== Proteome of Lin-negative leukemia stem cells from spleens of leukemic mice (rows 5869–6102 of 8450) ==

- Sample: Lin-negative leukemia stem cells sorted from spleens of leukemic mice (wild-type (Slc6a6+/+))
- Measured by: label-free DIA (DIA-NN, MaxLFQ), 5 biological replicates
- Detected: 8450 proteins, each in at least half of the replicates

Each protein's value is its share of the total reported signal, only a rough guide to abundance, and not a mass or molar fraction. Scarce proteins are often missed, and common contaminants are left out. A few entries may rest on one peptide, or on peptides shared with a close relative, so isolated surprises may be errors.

INO80 complex subunit B (Ino80b) [Q99PT3]: 13 ppm; Desmoplakin (Dsp) [E9Q557]: 13 ppm; ZZ-type zinc finger-containing protein 3 (Zzz3) [Q6KAQ7]: 13 ppm; N6-Methyl-AMP deaminase (Mapda) [Q80SY6]: 13 ppm; E3 ISG15--protein ligase Herc6 (Herc6) [F2Z461]: 13 ppm; Calcium-independent phospholipase A2-gamma (Pnpla8) [Q8K1N1]: 13 ppm; Gametogenetin-binding protein 2 (Ggnbp2) [Q5SV77]: 13 ppm; Serine/threonine-protein kinase 11-interacting protein (Stk11ip) [Q3TAA7]: 13 ppm; Phagosome assembly factor 1 (Phaf1) [Q922R1]: 13 ppm; Inositol 1,4,5-trisphosphate-gated calcium channel ITPR3 (Itpr3) [P70227]: 13 ppm; Activity-dependent neuroprotector homeobox protein 2 (Adnp2) [Q8CHC8]: 13 ppm; Transmembrane emp24 domain-containing protein 1 (Tmed1) [Q3V009]: 13 ppm; Mediator of RNA polymerase II transcription subunit 13 (Med13) [Q5SWW4]: 13 ppm; MRG/MORF4L-binding protein (Mrgbp) [Q9DAT2]: 13 ppm; WD repeat-containing protein 7 (Wdr7) [Q920I9]: 13 ppm; Putative ATP-dependent RNA helicase DHX57 (Dhx57) [Q6P5D3]: 13 ppm; Leucine-rich repeat-containing protein 25 (Lrrc25) [Q8K1T1]: 13 ppm; Motile sperm domain-containing protein 1 (Mospd1) [Q8VEL0]: 13 ppm; Lysine-specific demethylase 5C (Kdm5c) [P41230]: 13 ppm; Protein mono-ADP-ribosyltransferase PARP12 (Parp12) [Q8BZ20]: 13 ppm; RNA-binding protein 43 (Rbm43) [Q99J64]: 13 ppm; cAMP-dependent protein kinase type II-alpha regulatory subunit (Prkar2a) [P12367]: 13 ppm; Zinc finger CCHC-type and RNA-binding motif-containing protein 1 (Zcrb1) [Q9CZ96]: 13 ppm; Golgi-resident adenosine 3',5'-bisphosphate 3'-phosphatase (Bpnt2) [Q80V26]: 13 ppm; CLK4-associating serine/arginine rich protein (Clasrp) [Q8CFC7]: 13 ppm; TATA box-binding protein-associated factor RNA polymerase I subunit C (Taf1c) [Q6PDZ2]: 13 ppm.
ATP-dependent DNA helicase Q4 (Recql4) [Q75NR7]: 13 ppm; Atypical kinase COQ8B, mitochondrial (Coq8b) [Q566J8]: 13 ppm; Zinc finger and BTB domain-containing protein 9 (Zbtb9) [Q8CDC7]: 12 ppm; Protein FAM222B (Fam222b) [Q6P539]: 12 ppm; Protein phosphatase 1 regulatory subunit 14B (Ppp1r14b) [Q62084]: 12 ppm; Golgi apparatus membrane protein TVP23 homolog B (Tvp23b) [Q9D8T4]: 12 ppm; Selenoprotein W (Selenow) [P63300]: 12 ppm; Carbohydrate sulfotransferase 12 (Chst12) [Q99LL3]: 12 ppm; Claudin-13 (Cldn13) [Q9Z0S4]: 12 ppm; tRNA N6-adenosine threonylcarbamoyltransferase, mitochondrial (Osgepl1) [Q6PEB4]: 12 ppm; RIKEN cDNA 0610012G03 gene (0610012G03Rik) [A0A0J9YTR2]: 12 ppm; KH domain-containing, RNA-binding, signal transduction-associated protein 3 (Khdrbs3) [Q9R226]: 12 ppm; Tumor protein D52 (Tpd52) [Q62393]: 12 ppm; Breast cancer metastasis-suppressor 1-like protein (Brms1l) [Q3U1T3]: 12 ppm; Casein kinase I isoform gamma-3 (Csnk1g3) [Q8C4X2]: 12 ppm; Protein-glucosylgalactosylhydroxylysine glucosidase (Pgghg) [Q8BP56]: 12 ppm; Dual specificity protein kinase TTK (Ttk) [P35761]: 12 ppm; Thiamine-triphosphatase (Thtpa) [Q8JZL3]: 12 ppm; Lysine-specific demethylase 4A (Kdm4a) [Q8BW72]: 12 ppm; Rearranged L-myc fusion sequence (Rlf) [A2A7F4]: 12 ppm; RAB11-binding protein RELCH (Relch) [Q148V7]: 12 ppm; ER degradation-enhancing alpha-mannosidase-like protein 2 (Edem2) [Q8BJT9]: 12 ppm; Magnesium transporter MRS2 homolog, mitochondrial (Mrs2) [Q5NCE8]: 12 ppm; Acyl-Coenzyme A dehydrogenase family, member 12 (Acad12) [D3Z7X0]: 12 ppm; Tyrosine-protein kinase Fyn (Fyn) [P39688]: 12 ppm; Zinc finger HIT domain-containing protein 2 (Znhit2) [Q9QY66]: 12 ppm.
Solute carrier family 66 member 2 (Slc66a2) [Q80XM9]: 12 ppm; Mitotic-spindle organizing protein 2 (Mzt2) [Q9CQ25]: 12 ppm; RNA polymerase I-specific transcription initiation factor RRN3 (Rrn3) [B2RS91]: 12 ppm; DNA replication factor Cdt1 (Cdt1) [Q8R4E9]: 12 ppm; E3 ubiquitin-protein ligase RNF19A (Rnf19a) [P50636]: 12 ppm; EKC/KEOPS complex subunit Tp53rkb (Tp53rkb) [Q99PW4]: 12 ppm; E3 ubiquitin-protein ligase Jade-2 (Jade2) [Q6ZQF7]: 12 ppm; Protein FAN (Nsmaf) [O35242]: 12 ppm; Cyclin-Y (Ccny) [Q8BGU5]: 12 ppm; Insulin-like growth factor-binding protein 7 (Igfbp7) [Q61581]: 12 ppm; Kinesin-like protein KIF3A (Kif3a) [P28741]: 12 ppm; RAB6A-GEF complex partner protein 2 (Rgp1) [Q8BHT7]: 12 ppm; Coiled-coil and C2 domain-containing protein 1A (Cc2d1a) [Q8K1A6]: 12 ppm; Transmembrane and coiled-coil domains protein 2 (Tmcc2) [Q80W04]: 12 ppm; Long-chain fatty acid transport protein 4 (Slc27a4) [Q91VE0]: 12 ppm; Ceramide synthase 4 (Cers4) [Q9D6J1]: 12 ppm; Putative Polycomb group protein ASXL2 (Asxl2) [Q8BZ32]: 12 ppm; Kelch-like protein 25 (Klhl25) [Q8R2P1]: 12 ppm; DnaJ homolog subfamily C member 21 (Dnajc21) [E9Q8D0]: 12 ppm; Ral GTPase-activating protein subunit alpha-2 (Ralgapa2) [A3KGS3]: 12 ppm; tRNA-specific adenosine deaminase 2 (Adat2) [Q6P6J0]: 12 ppm; Peroxisomal membrane protein 11A (Pex11a) [Q9Z211]: 12 ppm; Acyl-coenzyme A thioesterase 11 (Acot11) [Q8VHQ9]: 12 ppm; Breast cancer type 1 susceptibility protein homolog (Brca1) [P48754]: 12 ppm; Lysosomal acid phosphatase (Acp2) [P24638]: 12 ppm; Tubulin polyglutamylase TTLL5 (Ttll5) [Q8CHB8]: 12 ppm.
Reticulocalbin-2 (Rcn2) [Q8BP92]: 12 ppm; Lysine-specific demethylase 2B (Kdm2b) [Q6P1G2]: 12 ppm; TRAF-type zinc finger domain-containing protein 1 (Trafd1) [Q3UDK1]: 12 ppm; RNA-binding region-containing protein 3 (Rnpc3) [Q3UZ01]: 12 ppm; Ras-related protein Rab-28 (Rab28) [Q99KL7]: 12 ppm; Nuclear factor 1 X-type (Nfix) [P70257]: 12 ppm; Mitochondrial coenzyme A transporter SLC25A42 (Slc25a42) [Q8R0Y8]: 12 ppm; Utrophin (Utrn) [E9Q6R7]: 12 ppm; Formin-binding protein 1-like (Fnbp1l) [Q8K012]: 12 ppm; Polyamine-transporting ATPase 13A2 (Atp13a2) [Q9CTG6]: 12 ppm; Putative adenosylhomocysteinase 3 (Ahcyl2) [Q68FL4]: 12 ppm; Transmembrane O-methyltransferase homolog (Tomt) [A1Y9I9]: 12 ppm; Small integral membrane protein 20 (Smim20) [D3Z7Q2]: 12 ppm; Tudor domain-containing protein 7 (Tdrd7) [Q8K1H1]: 12 ppm; Mitochondrial mRNA pseudouridine synthase Rpusd3 (Rpusd3) [Q14AI6]: 12 ppm; Phosphatidate phosphatase LPIN2 (Lpin2) [Q99PI5]: 12 ppm; Protein GPR108 (Gpr108) [Q91WD0]: 12 ppm; Ras-related protein Rab-43 (Rab43) [Q8CG50]: 12 ppm; Ras association domain-containing protein 3 (Rassf3) [Q99P51]: 12 ppm; BSD domain-containing protein 1 (Bsdc1) [Q80Y55]: 12 ppm; UPF0561 protein C2orf68 homolog (Q149G0): 12 ppm; Schlafen family member 5 (Slfn5) [Q8CBA2]: 12 ppm; ELMO domain-containing protein 2 (Elmod2) [Q8BGF6]: 12 ppm; Caspase recruitment domain-containing protein 19 (Card19) [Q9D1I2]: 12 ppm; Protein TASOR 2 (Tasor2) [Q5DTT3]: 12 ppm; Protein S100-A8 (S100a8) [P27005]: 12 ppm.
tRNA wybutosine-synthesizing protein 5 (Tyw5) [A2RSX7]: 12 ppm; Chromobox protein homolog 8 (Cbx8) [Q9QXV1]: 12 ppm; Egl nine homolog 1 (Egln1) [Q91YE3]: 12 ppm; SPRY domain-containing protein 7 (Spryd7) [Q3TFQ1]: 12 ppm; RIKEN cDNA 2410002F23 gene (2410002F23Rik) [Q3TE80]: 12 ppm; Bis(monoacylglycero)phosphate synthase CLN5 (Cln5) [Q3UMW8]: 12 ppm; Peroxisome assembly protein 12 (Pex12) [Q8VC48]: 12 ppm; Protein HIDE1 (Hide1) [Q75VT8]: 12 ppm; Centromere-associated protein E (Cenpe) [Q6RT24]: 12 ppm; Unconventional myosin-X (Myo10) [F8VQB6]: 12 ppm; Zinc finger matrin-type protein 3 (Zmat3) [O54836]: 12 ppm; Adenylosuccinate synthetase isozyme 1 (Adss1) [P28650]: 12 ppm; Metal transporter CNNM3 (Cnnm3) [Q32NY4]: 12 ppm; RING finger protein unkempt homolog (Unk) [Q8BL48]: 12 ppm; Mitoferrin-1 (Slc25a37) [Q920G8]: 12 ppm; Kinesin-like protein KIF23 (Kif23) [E9Q5G3]: 12 ppm; UPF0415 protein C7orf25 homolog (Q91WD4): 12 ppm; Forkhead box protein O3 (Foxo3) [Q9WVH4]: 12 ppm; Nondiscriminating glutamyl-tRNA synthetase EARS2, mitochondrial (Ears2) [Q9CXJ1]: 12 ppm; Serine protease inhibitor A3K (Serpina3k) [P07759]: 12 ppm; Autophagy-related protein 13 (Atg13) [Q91YI1]: 12 ppm; Iron-sulfur cluster transfer protein NUBPL (Nubpl) [Q9CWD8]: 12 ppm; C-Maf-inducing protein (Cmip) [Q9D486]: 12 ppm; Transmembrane protein 192 (Tmem192) [Q9CXT7]: 12 ppm; Saccharopine dehydrogenase-like oxidoreductase (Sccpdh) [Q8R127]: 12 ppm; Protein AF-10 (Mllt10) [O54826]: 12 ppm.
Ubiquilin-4 (Ubqln4) [Q99NB8]: 12 ppm; Retroelement silencing factor 1 (Resf1) [Q5DTW7]: 12 ppm; Cyclic GMP-AMP phosphodiesterase SMPDL3A (Smpdl3a) [P70158]: 12 ppm; Transducin-like enhancer protein 4 (Tle4) [Q62441]: 12 ppm; UDP-glucuronic acid decarboxylase 1 (Uxs1) [Q91XL3]: 12 ppm; Protein kinase C beta type (Prkcb) [P68404]: 12 ppm; STAGA complex 65 subunit gamma (Supt7l) [Q9CZV5]: 12 ppm; Bifunctional apoptosis regulator (Bfar) [Q8R079]: 12 ppm; GDNF-inducible zinc finger protein 1 (Gzf1) [Q4VBD9]: 12 ppm; Probable threonine protease PRSS50 (Prss50) [Q8BLH5]: 12 ppm; Protein phosphatase Slingshot homolog 3 (Ssh3) [Q8K330]: 12 ppm; Secretion-regulating guanine nucleotide exchange factor (Sergef) [Q80YD6]: 12 ppm; Guided entry of tail-anchored proteins factor CAMLG (Camlg) [P49070]: 12 ppm; Peroxisomal membrane protein PEX13 (Pex13) [Q9D0K1]: 12 ppm; UHRF1 (ICBP90)-binding protein 1 (Uhrf1bp1) [B2KF50]: 12 ppm; Guanylate-binding protein 2 (Gbp2) [Q9Z0E6]: 12 ppm; SH2B adapter protein 1 (Sh2b1) [Q91ZM2]: 12 ppm; Glutathione S-transferase A4 (Gsta4) [P24472]: 12 ppm; Meiotic nuclear division protein 1 homolog (Mnd1) [Q8K396]: 12 ppm; Tectonin beta-propeller repeat-containing 2 (Tecpr2) [Q3UH45]: 12 ppm; Protein KHNYN (Khnyn) [Q80U38]: 12 ppm; Cullin-associated NEDD8-dissociated protein 2 (Cand2) [Q6ZQ73]: 12 ppm; Zinc finger protein with KRAB and SCAN domains 3 (Zkscan3) [Q91VW9]: 12 ppm; cGMP-dependent 3',5'-cyclic phosphodiesterase (Pde2a) [Q922S4]: 12 ppm; N-acylglucosamine 2-epimerase (Renbp) [P82343]: 12 ppm; WD repeat-containing protein WRAP73 (Wrap73) [Q9JM98]: 12 ppm.
Decapping and exoribonuclease protein (Dxo) [O70348]: 12 ppm; TM2 domain-containing protein 3 (Tm2d3) [Q8BJ83]: 12 ppm; tRNA-dihydrouridine(20) synthase [NAD(P)+]-like (Dus2) [Q9D7B1]: 12 ppm; Protein fantom (Rpgrip1l) [Q8CG73]: 12 ppm; Glucosaminyl-phosphatidylinositol-acyltransferase PIGW (Pigw) [Q8C398]: 12 ppm; Transcription factor 4 (Tcf4) [Q60722]: 12 ppm; Disheveled-associated activator of morphogenesis 1 (Daam1) [Q8BPM0]: 12 ppm; Man(5)GlcNAc(2)-PP-dolichol translocation protein RFT1 (Rft1) [Q8C3B8]: 12 ppm; Oxysterol-binding protein (Osbpl7) [A2A716]: 12 ppm; Beta-1,3-galactosyltransferase 6 (B3galt6) [Q91Z92]: 12 ppm; Hexosyltransferase (Chpf2) [Q3UU43]: 12 ppm; Stimulator of interferon genes protein (Sting1) [Q3TBT3]: 12 ppm; Epithelial-stromal interaction protein 1 (Epsti1) [Q8VDI1]: 12 ppm; N(4)-(beta-N-acetylglucosaminyl)-L-asparaginase (Aga) [Q64191]: 12 ppm; TNF receptor-associated factor 6 (Traf6) [P70196]: 12 ppm; Transcription factor Sp2 (Sp2) [Q9D2H6]: 12 ppm; BRCA1-associated RING domain protein 1 (Bard1) [O70445]: 12 ppm; Transcriptional adapter (Tada2b) [D3Z4Z0]: 12 ppm; Kinesin-like protein KIF3B (Kif3b) [Q61771]: 12 ppm; Probable E3 ubiquitin-protein ligase DTX3 (Dtx3) [Q80V91]: 12 ppm; E3 ubiquitin-protein ligase RMND5A (Rmnd5a) [Q80YQ8]: 12 ppm; 5-aminolevulinate synthase, non-specific, mitochondrial (Alas1) [Q8VC19]: 12 ppm; 52 kDa repressor of the inhibitor of the protein kinase (Thap12) [Q9CUX1]: 12 ppm; Intraflagellar transport protein 80 homolog (Ift80) [Q8K057]: 12 ppm; UDP-glucuronosyltransferase 1A7 (Ugt1a7) [Q6ZQM8]: 11 ppm; Guanine nucleotide-binding protein subunit alpha-14 (Gna14) [P30677]: 11 ppm.
Zinc finger protein 319 (Znf319) [Q9ERR8]: 11 ppm; Kinesin-like protein KIF7 (Kif7) [B7ZNG0]: 11 ppm; Cx9C motif-containing protein 4 (Cmc4) [Q61908]: 11 ppm; Nonsense-mediated mRNA decay factor SMG8 (Smg8) [Q8VE18]: 11 ppm; Mitochondrial ornithine transporter 1 (Slc25a15) [Q9WVD5]: 11 ppm; Ras association domain-containing protein 2 (Rassf2) [Q8BMS9]: 11 ppm; UDP-GalNAc:beta-1,3-N-acetylgalactosaminyltransferase 2 (B3galnt2) [Q8BG28]: 11 ppm; Protein tweety homolog 3 (Ttyh3) [Q6P5F7]: 11 ppm; Ribonuclease P protein subunit p20 (Pop7) [Q9DCH2]: 11 ppm; KAT8 regulatory NSL complex subunit 2 (Kansl2) [Q8BQR4]: 11 ppm; Solute carrier family 53 member 1 (Xpr1) [Q9Z0U0]: 11 ppm; Protein bicaudal D homolog 1 (Bicd1) [Q8BR07]: 11 ppm; Ras-related protein Ral-A (Rala) [P63321]: 11 ppm; B9 domain-containing protein 2 (B9d2) [Q3UK10]: 11 ppm; Vacuolar protein sorting-associated protein 37A (Vps37a) [Q8CHS8]: 11 ppm; WAS/WASL-interacting protein family member 2 (Wipf2) [Q6PEV3]: 11 ppm; Profilin-2 (Pfn2) [Q9JJV2]: 11 ppm; Serine/threonine-protein kinase STK11 (Stk11) [Q9WTK7]: 11 ppm; Protein C-ets-1 (Ets1) [P27577]: 11 ppm; Survival motor neuron protein (Smn1) [P97801]: 11 ppm; Alpha-N-acetyl-neuraminyl-2,3-beta-galactosyl-1,3-N-acetyl-galactosaminide alpha-2,6-sialyltransferase (St6galnac4) [Q9R2B6]: 11 ppm; Frataxin, mitochondrial (Fxn) [O35943]: 11 ppm; NHL repeat-containing protein 3 (Nhlrc3) [Q8CCH2]: 11 ppm; Small integral membrane protein 12 (Smim12) [Q78RX3]: 11 ppm; Leukocyte receptor cluster member 1 homolog (Leng1) [Q9DB98]: 11 ppm; Lipoma-preferred partner homolog (Lpp) [Q8BFW7]: 11 ppm.
2'-5'-oligoadenylate synthase 2 (Oas2) [E9Q9A9]: 11 ppm; Coiled-coil domain-containing protein 15 (Ccdc15) [Q8C9M2]: 11 ppm; Segment polarity protein dishevelled homolog DVL-1 (Dvl1) [P51141]: 11 ppm; Transcription factor E3 (Tfe3) [Q64092]: 11 ppm; Kelch-like 4 (Klhl4) [B1AZR0]: 11 ppm; Centromere protein I (Cenpi) [Q8K1K4]: 11 ppm; KICSTOR complex protein ITFG2 (Itfg2) [Q91WI7]: 11 ppm; Coiled-coil domain-containing protein 157 (Ccdc157) [Q5SPX1]: 11 ppm; RING finger and CHY zinc finger domain-containing protein 1 (Rchy1) [Q9CR50]: 11 ppm; Protein Aster-B (Gramd1b) [Q80TI0]: 11 ppm; Methionine synthase reductase (Mtrr) [Q8C1A3]: 11 ppm; E3 ubiquitin-protein ligase RNF187 (Rnf187) [Q8BFX1]: 11 ppm; Zinc finger C2HC domain-containing protein 1A (Zc2hc1a) [Q8BJH1]: 11 ppm; Interleukin-3 receptor subunit alpha (Il3ra) [P26952]: 11 ppm; DNA-directed RNA polymerase, mitochondrial (Polrmt) [Q8BKF1]: 11 ppm; Serine/threonine-protein kinase haspin (Haspin) [Q9Z0R0]: 11 ppm; TGF-beta-activated kinase 1 and MAP3K7-binding protein 2 (Tab2) [Q99K90]: 11 ppm; Peptide deformylase, mitochondrial (Pdf) [S4R2K0]: 11 ppm; Lysocardiolipin acyltransferase 1 (Lclat1) [Q3UN02]: 11 ppm; Protrudin (Zfyve27) [Q3TXX3]: 11 ppm; COMM domain-containing protein 10 (Commd10) [Q8JZY2]: 11 ppm; Gasdermin-E (Gsdme) [Q9Z2D3]: 11 ppm; TBC1 domain family member 25 (Tbc1d25) [A1A5B6]: 11 ppm; Zinc finger protein 865 (Znf865) [Q3U3I9]: 11 ppm; Protein FAM193A (Fam193a) [Q8CGI1]: 11 ppm; Ras-related protein Rab-7L1 (Rab29) [Q91YQ1]: 11 ppm.